## Macaca mulatta LY6H (Lymphocyte antigen 6H)

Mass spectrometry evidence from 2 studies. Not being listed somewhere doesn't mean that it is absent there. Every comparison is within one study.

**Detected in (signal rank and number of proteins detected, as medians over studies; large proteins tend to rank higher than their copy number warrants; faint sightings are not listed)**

- supramarginal gyrus  #490 of 6200 (1 study)
- superior temporal gyrus  #510 of 6000 (1 study)
- hippocampus  #500 of 5800 (1 study)
- cerebrospinal fluid  #190 of 750 (1 study)
- frontal pole  #680 of 6000 (1 study)
- hypothalamus  #760 of 6100 (1 study)
- pituitary gland  #830 of 7200 (1 study)